== Chlorocebus sabaeus POLRMT – DNA-directed RNA polymerase [A0A0D9RKA0] ==

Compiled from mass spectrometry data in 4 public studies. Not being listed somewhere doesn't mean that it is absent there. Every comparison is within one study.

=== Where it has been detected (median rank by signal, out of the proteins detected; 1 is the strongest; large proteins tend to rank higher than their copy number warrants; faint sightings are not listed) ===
- COS-7 cells  #1800 of 7900 (1 study)
- Vero E6 cells  #1600 of 5100 (2 studies, 1200 to 1900)
- Vero E6 cells (Chlorocebus sabaeus with Severe acute respiratory syndrome coronavirus 2)  #1900 of 4400 (3 studies, 1800 to 2200)